# Lung lipids after 8 weeks of treadmill endurance training versus sedentary control in male rats

Male F344 rats, 6 months old at the start, ran on a treadmill five days a week for 8 weeks. The protocol was progressive, at roughly 70% of VO2max, with sessions rising to 50 minutes. Age-matched controls were placed on a stationary treadmill on the same schedule. Lung lipids were profiled by untargeted reversed-phase LC-MS in negative ion mode.

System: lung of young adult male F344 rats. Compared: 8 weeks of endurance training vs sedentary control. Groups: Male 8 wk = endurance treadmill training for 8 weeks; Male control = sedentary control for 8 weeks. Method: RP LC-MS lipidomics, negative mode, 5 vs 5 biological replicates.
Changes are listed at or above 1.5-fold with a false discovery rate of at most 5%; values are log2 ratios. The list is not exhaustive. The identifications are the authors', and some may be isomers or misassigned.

Of 186 compounds compared, 2 were higher and none lower in “Male 8 wk” than in “Male control”.

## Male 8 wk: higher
Molecule	Log2 ratio	Consistent replicates	q
LPC 18:2	+0.8	5/5	0.01
LPC 18:1	+0.6	5/5	0.004

Two lysophosphatidylcholines with unsaturated chains, LPC 18:2 and LPC 18:1, are higher after training. Lysophosphatidylcholines are plentiful in plasma, and lung tissue retains blood. Part of such a shift could therefore reflect circulating lipids rather than lung cells.